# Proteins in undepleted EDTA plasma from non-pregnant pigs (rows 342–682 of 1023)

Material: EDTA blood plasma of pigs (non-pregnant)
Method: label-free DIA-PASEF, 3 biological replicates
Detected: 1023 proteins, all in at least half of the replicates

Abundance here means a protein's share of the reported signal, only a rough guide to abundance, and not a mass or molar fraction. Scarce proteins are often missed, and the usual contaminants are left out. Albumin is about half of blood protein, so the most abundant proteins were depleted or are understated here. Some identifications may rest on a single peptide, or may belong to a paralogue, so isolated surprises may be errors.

342. PI4KA 1-phosphatidylinositol 4-kinase | 63 ppm
343. DLGAP5 DLG associated protein 5 | 62 ppm
344. ATP5F1B ATP synthase subunit beta | 61 ppm
345. COMP Cartilage oligomeric matrix protein | 60 ppm
346. PM20D1 Peptidase M20 dimerisation domain-containing protein | 59 ppm, detected in 2 of 3
347. GPI Glucose-6-phosphate isomerase | 59 ppm
348. MERTK receptor protein-tyrosine kinase | 59 ppm
349. ACTG1 Actin gamma 1 | 59 ppm, detected in 2 of 3
350. PI16 Peptidase inhibitor 16 | 59 ppm
351. ADIPOR1 Adiponectin receptor 1 | 57 ppm
352. EHD3 EH domain containing 3 | 57 ppm, detected in 2 of 3
353. CLIC1 Chloride intracellular channel protein 1 | 57 ppm, detected in 2 of 3
354. OLFM1 Olfactomedin 1 | 57 ppm
355. TXN Thioredoxin | 56 ppm
356. TPM1 Tropomyosin alpha-1 chain | 56 ppm
357. BLMH Bleomycin hydrolase | 56 ppm
358. LIPG Lipase G, endothelial type | 56 ppm
359. PDCD5 Programmed cell death 5 | 56 ppm
360. ITGA2 Integrin subunit alpha 2 | 56 ppm
361. YWHAB 14-3-3 protein beta/alpha | 55 ppm
362. CSF1R receptor protein-tyrosine kinase | 55 ppm
363. PF4 Platelet factor 4 | 54 ppm
364. TKT Transketolase | 54 ppm
365. NME2 Nucleoside diphosphate kinase B | 54 ppm
366. PYGL Alpha-1,4 glucan phosphorylase | 53 ppm
367. SELL L-selectin | 53 ppm
368. EGFR Receptor protein-tyrosine kinase | 53 ppm
369. MLEC Malectin | 53 ppm
370. CNTN1 Contactin-1 | 53 ppm
371. GLIPR2 GLI pathosis related 2 | 53 ppm
372. PAM Peptidylglycine alpha-amidating monooxygenase | 52 ppm
373. PTGDS Prostaglandin-H2 D-isomerase | 52 ppm
374. SGSH N-sulfoglucosamine sulfohydrolase | 52 ppm
375. PDLIM7 PDZ and LIM domain protein 7 | 51 ppm, detected in 2 of 3
376. PPIB Peptidyl-prolyl cis-trans isomerase | 51 ppm, detected in 2 of 3
377. SH3BGRL2 SH3 domain binding glutamate rich protein like 2 | 51 ppm
378. CYP4B1 Cytochrome P450 family 4 subfamily B member 1 | 51 ppm
379. SPP1 Osteopontin | 51 ppm
380. CTSB Cathepsin B | 50 ppm
381. HSP90B1 Endoplasmin | 50 ppm
382. OTUD4 ubiquitinyl hydrolase 1 | 50 ppm
383. DPP4 Dipeptidyl peptidase 4 | 50 ppm
384. UBE2V1 Ubiquitin-conjugating enzyme E2 variant 1 | 49 ppm, detected in 2 of 3
385. MAPRE2 Microtubule-associated protein RP/EB family member 2 | 49 ppm, detected in 2 of 3
386. CHGA Chromogranin-A | 49 ppm
387. PSMD2 26S proteasome non-ATPase regulatory subunit 2 | 49 ppm
388. ARHGDIA Rho GDP-dissociation inhibitor 1 | 48 ppm
389. THY1 Thy-1 membrane glycoprotein | 48 ppm
390. CKB Creatine kinase B-type | 48 ppm
391. HPRT1 Hypoxanthine-guanine phosphoribosyltransferase | 47 ppm
392. AK1 Adenylate kinase isoenzyme 1 | 47 ppm
393. CALR Calreticulin | 47 ppm
394. CNN2 Calponin-2 | 46 ppm, detected in 2 of 3
395. TREML1 Triggering receptor expressed on myeloid cells like 1 | 46 ppm, detected in 2 of 3
396. ME1 NADP-dependent malic enzyme | 46 ppm
397. HSP90AA1 Heat shock protein HSP 90-alpha | 45 ppm
398. IDS Iduronate 2-sulfatase | 45 ppm
399. BASP1 Brain acid soluble protein 1 | 44 ppm
400. CALD1 Caldesmon 1 | 44 ppm
401. MMP19 Matrix metallopeptidase 19 | 44 ppm
402. EFHD1 EF-hand domain family member D1 | 44 ppm
403. ABCC2 ABC-type glutathione-S-conjugate transporter | 43 ppm, detected in 2 of 3
404. GSS Glutathione synthetase | 43 ppm
405. TALDO1 Transaldolase | 43 ppm
406. HSPB1 Heat shock protein beta-1 | 43 ppm
407. IGHD IgD heavy chain constant region | 43 ppm
408. NAP1L1 Nucleosome assembly protein 1 like 1 | 43 ppm, detected in 2 of 3
409. ACTR2 Actin-related protein 2 | 42 ppm
410. CDH17 Cadherin-17 | 41 ppm
411. PAFAH1B2 1-alkyl-2-acetylglycerophosphocholine esterase | 41 ppm
412. CAPZA1 F-actin-capping protein subunit alpha-1 | 41 ppm, detected in 2 of 3
413. TMSB15B Thymosin beta | 40 ppm, detected in 2 of 3
414. LRP1 LDL receptor related protein 1 | 40 ppm
415. ANGPTL6 Angiopoietin like 6 | 40 ppm
416. EPB42 Erythrocyte membrane protein band 4.2 | 40 ppm
417. P4HB Protein disulfide-isomerase | 39 ppm
418. ITM2B Integral membrane protein 2B | 39 ppm
419. NEO1 Neogenin 1 | 38 ppm
420. STOM Stomatin | 38 ppm
421. CCN2 CCN family member 2 | 38 ppm, detected in 2 of 3
422. TES Testin | 38 ppm
423. COTL1 Coactosin like F-actin binding protein 1 | 38 ppm, detected in 2 of 3
424. SELP Selectin P | 38 ppm, detected in 2 of 3
425. SERPINA11 Serpin family A member 11 | 38 ppm
426. VIM Vimentin | 38 ppm
427. RASGRP2 RAS guanyl releasing protein 2 | 38 ppm, detected in 2 of 3
428. RCN3 Reticulocalbin 3 | 37 ppm
429. LAMB1 Laminin subunit beta 1 | 37 ppm
430. ALDOB Fructose-bisphosphate aldolase | 37 ppm
431. COL5A1 Collagen type V alpha 1 chain | 37 ppm
432. ISLR Immunoglobulin superfamily containing leucine rich repeat | 37 ppm
433. NAP1L4 Nucleosome assembly protein 1 like 4 | 37 ppm, detected in 2 of 3
434. PSMA5 Proteasome subunit alpha type | 37 ppm
435. MAN2A1 Alpha-mannosidase | 36 ppm
436. G6PD Glucose-6-phosphate 1-dehydrogenase | 36 ppm, detected in 2 of 3
437. CORO1A Coronin | 36 ppm
438. CLCA1 Calcium-activated chloride channel regulator 1 | 36 ppm
439. PRDX3 Thioredoxin-dependent peroxide reductase, mitochondrial | 36 ppm
440. SLC2A3 Solute carrier family 2, facilitated glucose transporter member 3 | 36 ppm
441. CSRP1 Cysteine and glycine-rich protein 1 | 36 ppm, detected in 2 of 3
442. YWHAH Tyrosine 3-monooxygenase/tryptophan 5-monooxygenase activation protein eta | 36 ppm, detected in 2 of 3
443. TMOD1 Tropomodulin-1 | 36 ppm, detected in 2 of 3
444. FCGRT IgG receptor FcRn large subunit p51 | 36 ppm
445. TIMP2 Metalloproteinase inhibitor 2 | 36 ppm
446. ASPN Asporin | 35 ppm
447. CLEC11A C-type lectin domain containing 11A | 35 ppm
448. ACAT2 Acetyl-CoA acetyltransferase 2 | 35 ppm
449. COL1A1 Collagen alpha-1(I) chain preproprotein | 35 ppm
450. PAPLN Papilin, proteoglycan like sulfated glycoprotein | 35 ppm
451. RARRES2 Retinoic acid receptor responder protein 2 | 35 ppm
452. ATRN Attractin | 35 ppm
453. LTBP2 Latent transforming growth factor beta binding protein 2 | 34 ppm
454. DPT Dermatopontin | 34 ppm
455. RPIA Ribose-5-phosphate isomerase | 34 ppm
456. VCP Transitional endoplasmic reticulum ATPase | 34 ppm
457. C1QTNF3 C1q domain-containing protein | 34 ppm
458. PDGFRB Platelet-derived growth factor receptor beta | 34 ppm
459. MGAT2 Alpha-1,6-mannosyl-glycoprotein 2-beta-N-acetylglucosaminyltransferase | 34 ppm
460. EXT2 Exostosin glycosyltransferase 2 | 34 ppm
461. FUCA2 Alpha-L-fucosidase | 34 ppm
462. MAPK14 Mitogen-activated protein kinase 14 | 33 ppm, detected in 2 of 3
463. TIMD4 T cell immunoglobulin and mucin domain containing 4 | 33 ppm
464. SNCG Gamma-synuclein | 33 ppm
465. FSTL1 Follistatin-related protein 1 | 33 ppm
466. GLO1 Lactoylglutathione lyase | 33 ppm
467. ADGRG6 Adhesion G protein-coupled receptor G6 | 33 ppm
468. FBLN2 Fibulin 2 | 33 ppm
469. MET Hepatocyte growth factor receptor | 33 ppm
470. COBLL1 Cordon-bleu WH2 repeat protein like 1 | 32 ppm, detected in 2 of 3
471. OVGP1 Oviduct-specific glycoprotein | 32 ppm
472. PARK7 protein deglycase | 32 ppm
473. SEMA4B Semaphorin 4B | 32 ppm
474. PECAM1 Platelet endothelial cell adhesion molecule | 32 ppm
475. RALA RAS like proto-oncogene A | 32 ppm, detected in 2 of 3
476. ACTA1 Actin, alpha skeletal muscle | 32 ppm
477. CTSD Cathepsin D | 32 ppm
478. IGF2R Insulin like growth factor 2 receptor | 32 ppm
479. IGFBP6 Insulin like growth factor binding protein 6 | 32 ppm
480. STAB1 Stabilin 1 | 31 ppm
481. SERPINI1 Serpin family I member 1 | 31 ppm
482. PIGR Polymeric immunoglobulin receptor | 31 ppm
483. ST3GAL1 CMP-N-acetylneuraminate-beta-galactosamide-alpha-2,3-sialyltransferase 1 | 31 ppm
484. CNTN4 Contactin 4 | 31 ppm
485. COL1A2 Collagen alpha-2(I) chain | 31 ppm
486. FCGR3A Low affinity immunoglobulin gamma Fc region receptor III-A | 31 ppm
487. CDH6 Cadherin-6 | 31 ppm
488. RAN GTP-binding nuclear protein Ran | 31 ppm, detected in 2 of 3
489. PTPRJ protein-tyrosine-phosphatase | 30 ppm
490. Q29126 Protein WAP-3 | 30 ppm, detected in 2 of 3
491. FGFR1 Fibroblast growth factor receptor | 30 ppm
492. LY6G6D Ig-like domain-containing protein | 30 ppm
493. CCT6A T-complex protein 1 subunit zeta | 30 ppm, detected in 2 of 3
494. GLB1L Galactosidase beta 1 like | 30 ppm
495. HYOU1 Hypoxia up-regulated protein 1 | 30 ppm
496. IL6ST Interleukin 6 signal transducer | 29 ppm
497. DBNL Drebrin like | 29 ppm
498. COL18A1 Collagen type XVIII alpha 1 chain | 29 ppm
499. PSMB2 Proteasome subunit beta | 29 ppm
500. TXNDC5 Thioredoxin domain containing 5 | 29 ppm
501. S100A6 Protein S100-A6 | 29 ppm
502. ATOX1 Copper transport protein ATOX1 | 28 ppm, detected in 2 of 3
503. WASHC4 WASH complex subunit 4 | 28 ppm
504. MIF Macrophage migration inhibitory factor | 28 ppm
505. GDI2 Rab GDP dissociation inhibitor beta | 28 ppm, detected in 2 of 3
506. PSTPIP2 Proline-serine-threonine phosphatase interacting protein 2 | 28 ppm
507. CAPN5 Calpain 5 | 28 ppm, detected in 2 of 3
508. STIP1 Stress-induced-phosphoprotein 1 | 28 ppm, detected in 2 of 3
509. ARPC3 Actin-related protein 2/3 complex subunit 3 | 28 ppm, detected in 2 of 3
510. GNAI2 Guanine nucleotide-binding protein G(i) subunit alpha-2 | 28 ppm
511. AP1B1 Adaptor related protein complex 1 subunit beta 1 | 27 ppm, detected in 2 of 3
512. MAN1C1 alpha-1,2-Mannosidase | 27 ppm
513. SAR1A/SAR1B Small COPII coat GTPase SAR1A | 27 ppm, detected in 2 of 3
514. PSMB9 Proteasome subunit beta | 27 ppm
515. CTSC Dipeptidyl peptidase 1 | 27 ppm
516. CDH11 Cadherin 11 | 27 ppm
517. L1CAM L1 cell adhesion molecule | 27 ppm
518. CREG1 Cellular repressor of E1A stimulated genes 1 | 27 ppm
519. CMTM5 CKLF like MARVEL transmembrane domain containing 5 | 26 ppm, detected in 2 of 3
520. PLA1A Phospholipase A1 member A | 26 ppm
521. EZR Ezrin | 26 ppm
522. LCN2 Lipocalin 2 | 26 ppm
523. PSMA3 Proteasome subunit alpha type | 26 ppm
524. RAC2 Rac family small GTPase 2 | 26 ppm
525. VASP Vasodilator stimulated phosphoprotein | 26 ppm, detected in 2 of 3
526. DBI Acyl-CoA-binding protein | 26 ppm
527. TIMP1 Metalloproteinase inhibitor 1 | 26 ppm
528. STX11 Syntaxin 11 | 26 ppm, detected in 2 of 3
529. STIM1 Stromal interaction molecule 1 | 26 ppm, detected in 2 of 3
530. P16225 Sodium/potassium ATPase inhibitor SPAI-2 | 26 ppm
531. PRXL2A Peroxiredoxin-like 2A | 26 ppm, detected in 2 of 3
532. LMTK2 Lemur tyrosine kinase 2 | 25 ppm
533. ZNF711 Zinc finger protein 711 | 25 ppm
534. NIBAN1 Protein Niban | 25 ppm, detected in 2 of 3
535. KCTD12 Potassium channel tetramerization domain containing 12 | 25 ppm
536. NAPA NSF attachment protein alpha | 25 ppm, detected in 2 of 3
537. ESAM Endothelial cell adhesion molecule | 25 ppm
538. LPL Lipoprotein lipase | 25 ppm
539. CDC42 Cell division control protein 42 homolog | 25 ppm
540. PTPN6 Tyrosine-protein phosphatase non-receptor type | 24 ppm, detected in 2 of 3
541. NUCB1 Nucleobindin-1 | 24 ppm
542. IFI6 Interferon alpha inducible protein 6 | 24 ppm
543. DAG1 Dystroglycan 1 | 24 ppm
544. ART3 NAD(P)(+)--arginine ADP-ribosyltransferase | 24 ppm
545. LIPC Hepatic triacylglycerol lipase | 24 ppm, detected in 2 of 3
546. RNH1 Ribonuclease inhibitor | 24 ppm
547. GPX1 Glutathione peroxidase 1 | 23 ppm
548. CORO1B Coronin | 23 ppm, detected in 2 of 3
549. CDV3 CDV3 homolog | 23 ppm, detected in 2 of 3
550. ANXA11 Annexin | 23 ppm, detected in 2 of 3
551. CAPZB F-actin-capping protein subunit beta | 23 ppm, detected in 2 of 3
552. KIT Mast/stem cell growth factor receptor Kit | 23 ppm
553. ATP2A3 Sarcoplasmic/endoplasmic reticulum calcium ATPase 3 | 23 ppm, detected in 2 of 3
554. EIF5A Eukaryotic translation initiation factor 5A-1 | 23 ppm, detected in 2 of 3
555. SPTB Spectrin beta chain | 23 ppm
556. CTSS Cathepsin S | 23 ppm
557. EFEMP2 EGF containing fibulin extracellular matrix protein 2 | 22 ppm
558. MMP3 Stromelysin-1 | 22 ppm
559. ICAM3 Intercellular adhesion molecule 3 | 22 ppm
560. PLCG2 1-phosphatidylinositol 4,5-bisphosphate phosphodiesterase gamma | 22 ppm, detected in 2 of 3
561. IQGAP1 IQ motif containing GTPase activating protein 1 | 22 ppm
562. PSMA2 Proteasome 20S subunit alpha 2 | 22 ppm
563. QSOX2 Sulfhydryl oxidase | 22 ppm
564. MDH2 Malate dehydrogenase, mitochondrial | 22 ppm, detected in 2 of 3
565. S100A9 Protein S100-A9 | 22 ppm
566. PCMT1 Protein-L-isoaspartate(D-aspartate) O-methyltransferase | 22 ppm
567. RASA3 RAS p21 protein activator 3 | 22 ppm, detected in 2 of 3
568. BCAM Basal cell adhesion molecule | 22 ppm
569. TPP1 Tripeptidyl-peptidase 1 | 22 ppm
570. TAOK3 Serine/threonine-protein kinase TAO3 | 22 ppm, detected in 2 of 3
571. TERB1 Telomere repeat binding bouquet formation protein 1 | 22 ppm
572. GNPDA2 Glucosamine-6-phosphate isomerase | 22 ppm
573. EEF2 Eukaryotic translation elongation factor 2 | 22 ppm
574. RELN Reelin | 21 ppm
575. MMRN2 Multimerin 2 | 21 ppm
576. CAMK1 Protein kinase domain-containing protein | 21 ppm, detected in 2 of 3
577. OIT3 Oncoprotein induced transcript 3 | 21 ppm
578. ADAMDEC1 ADAM like decysin 1 | 21 ppm
579. UBE2D2 Ubiquitin-conjugating enzyme E2 D2 | 21 ppm, detected in 2 of 3
580. CXCL12 Stromal cell-derived factor 1 | 21 ppm
581. SMOC1 SPARC related modular calcium binding 1 | 20 ppm, detected in 2 of 3
582. LYZ Lysozyme C-1 | 20 ppm
583. DDAH1 dimethylargininase | 20 ppm
584. CASP3 Caspase-3 | 20 ppm, detected in 2 of 3
585. CLTC Clathrin heavy chain | 20 ppm
586. EEF1A1 Tr-type G domain-containing protein | 20 ppm, detected in 2 of 3
587. PDIA6 Protein disulfide-isomerase A6 | 20 ppm, detected in 2 of 3
588. ARPC2 Arp2/3 complex 34 kDa subunit | 20 ppm, detected in 2 of 3
589. ANTXR2 Anthrax toxin receptor | 20 ppm
590. MYO1C Myosin IC | 20 ppm
591. FABP6 Gastrotropin | 20 ppm
592. RGS18 Regulator of G-protein signaling 18 | 20 ppm, detected in 2 of 3
593. C1RL complement subcomponent C1r | 20 ppm
594. DPP7 Dipeptidyl peptidase 7 | 20 ppm
595. FBLN5 Fibulin 5 | 20 ppm
596. ADAMTSL2 ADAMTS like 2 | 19 ppm
597. GMFG Glia maturation factor gamma | 19 ppm, detected in 2 of 3
598. GDF2 Growth differentiation factor 2 | 19 ppm
599. ANKAR Ankyrin and armadillo repeat containing | 19 ppm
600. BIN2 Bridging integrator 2 | 19 ppm, detected in 2 of 3
601. EFNA1 Ephrin-A1 | 19 ppm
602. SLC25A6 ADP/ATP translocase 3 | 19 ppm, detected in 2 of 3
603. LMAN1 Lectin, mannose binding 1 | 19 ppm
604. ANK1 Ankyrin 1 | 19 ppm
605. ATP5F1A ATP synthase F(1) complex subunit alpha, mitochondrial | 19 ppm, detected in 2 of 3
606. PSMA4 Proteasome subunit alpha type | 19 ppm
607. AK2 Adenylate kinase 2 | 19 ppm
608. PDIA4 Protein disulfide-isomerase | 19 ppm, detected in 2 of 3
609. CD68 Lysosome-associated membrane glycoprotein 2-like luminal domain-containing protein | 19 ppm, detected in 2 of 3
610. NRP1 Neuropilin | 19 ppm
611. LRBA LPS-responsive vesicle trafficking, beach and anchor containing | 19 ppm, detected in 2 of 3
612. EPB41 Protein 4.1 | 19 ppm
613. NBL1 Neuroblastoma suppressor of tumorigenicity 1 | 18 ppm
614. MGP Matrix Gla protein | 18 ppm
615. CAPN2 Calpain-2 catalytic subunit | 18 ppm
616. GPC1 Glypican-1 | 18 ppm
617. KPNB1 Importin subunit beta-1 | 18 ppm, detected in 2 of 3
618. ERBIN Erbb2 interacting protein | 18 ppm
619. S100A12 Protein S100-A12 | 18 ppm
620. EXT1 Exostosin glycosyltransferase 1 | 18 ppm
621. SPON1 Spondin-1 | 18 ppm
622. HPCAL1 Hippocalcin-like protein 1 | 18 ppm, detected in 2 of 3
623. GNB2 G protein subunit beta 2 | 18 ppm, detected in 2 of 3
624. PSMB4 Proteasome subunit beta type-4 | 18 ppm
625. CHIA chitinase | 18 ppm
626. IPO5 Importin 5 | 18 ppm
627. TPM2 Tropomyosin beta chain | 18 ppm, detected in 2 of 3
628. HAGH Hydroxyacylglutathione hydrolase, mitochondrial | 18 ppm
629. S100A8 Protein S100 | 18 ppm
630. CCT2 T-complex protein 1 subunit beta | 18 ppm, detected in 2 of 3
631. CES1 Liver carboxylesterase | 18 ppm
632. VDAC2 Non-selective voltage-gated ion channel VDAC2 | 18 ppm, detected in 2 of 3
633. CDH2 Cadherin-2 | 18 ppm
634. HCLS1 Hematopoietic cell-specific Lyn substrate 1 | 18 ppm
635. COL14A1 Collagen alpha-1(XIV) chain | 18 ppm
636. COL3A1 Collagen type III alpha 1 chain | 17 ppm
637. HEG1 Heart development protein with EGF like domains 1 | 17 ppm
638. F8 Coagulation factor VIII | 17 ppm
639. SRC Tyrosine-protein kinase | 17 ppm, detected in 2 of 3
640. PCBP1 Poly(rC) binding protein 1 | 17 ppm, detected in 2 of 3
641. QPCT Glutaminyl-peptide cyclotransferase | 17 ppm
642. PNP Purine nucleoside phosphorylase | 17 ppm
643. RAP2A Ras-related protein Rap-2a | 17 ppm, detected in 2 of 3
644. TGFBR3 Transforming growth factor beta receptor type 3 | 17 ppm
645. AXL receptor protein-tyrosine kinase | 17 ppm
646. PYGM Alpha-1,4 glucan phosphorylase | 17 ppm
647. EML2 EMAP like 2 | 17 ppm, detected in 2 of 3
648. MYL1 Myosin light chain 1/3, skeletal muscle isoform | 17 ppm
649. PTS 6-pyruvoyl tetrahydrobiopterin synthase | 17 ppm
650. TRAP1 TNF receptor associated protein 1 | 17 ppm, detected in 2 of 3
651. ITGA6 Integrin subunit alpha 6 | 17 ppm, detected in 2 of 3
652. GUCA2B Guanylate cyclase activator 2B | 17 ppm
653. DLD Dihydrolipoyl dehydrogenase, mitochondrial | 17 ppm
654. XPNPEP1 X-prolyl aminopeptidase 1 | 17 ppm
655. RAB7A Ras-related protein Rab-7a | 17 ppm, detected in 2 of 3
656. GANAB Neutral alpha-glucosidase AB | 17 ppm
657. TAGLN Transgelin | 17 ppm
658. ANXA1 Annexin A1 | 16 ppm, detected in 2 of 3
659. CCDC126 Coiled-coil domain containing 126 | 16 ppm
660. TGFB1I1 Transforming growth factor beta-1-induced transcript 1 protein | 16 ppm, detected in 2 of 3
661. PDE5A Phosphodiesterase | 16 ppm, detected in 2 of 3
662. RAC1 Ras-related C3 botulinum toxin substrate 1 | 16 ppm, detected in 2 of 3
663. IGDCC4 Immunoglobulin superfamily DCC subclass member 4 | 16 ppm
664. TFPI2 Tissue factor pathway inhibitor | 16 ppm
665. EMCN Endomucin | 16 ppm
666. CAST Calpastatin | 16 ppm
667. SCPEP1 Carboxypeptidase | 16 ppm
668. TLK2 Tousled like kinase 2 | 16 ppm
669. ICOSLG Inducible T cell costimulator ligand | 16 ppm
670. FCER1G High affinity immunoglobulin epsilon receptor subunit gamma | 16 ppm, detected in 2 of 3
671. USP5 ubiquitinyl hydrolase 1 | 16 ppm
672. GDI1 Rab GDP dissociation inhibitor | 16 ppm, detected in 2 of 3
673. CNRIP1 CB1 cannabinoid receptor-interacting protein 1 | 16 ppm, detected in 2 of 3
674. CCT8 T-complex protein 1 subunit theta | 16 ppm, detected in 2 of 3
675. PTK7 Protein tyrosine kinase 7 (inactive) | 16 ppm
676. ROCK2 Rho-associated protein kinase 2 | 16 ppm, detected in 2 of 3
677. GSTO1 Glutathione S-transferase omega-1 | 16 ppm
678. HMCN2 Hemicentin 2 | 16 ppm
679. PGM2 Phosphoglucomutase 2 | 16 ppm, detected in 2 of 3
680. SVEP1 Sushi, von Willebrand factor type A, EGF and pentraxin domain containing 1 | 16 ppm
681. OLA1 Obg-like ATPase 1 | 16 ppm, detected in 2 of 3
682. FABP1 Fatty acid-binding protein, liver | 16 ppm, detected in 2 of 3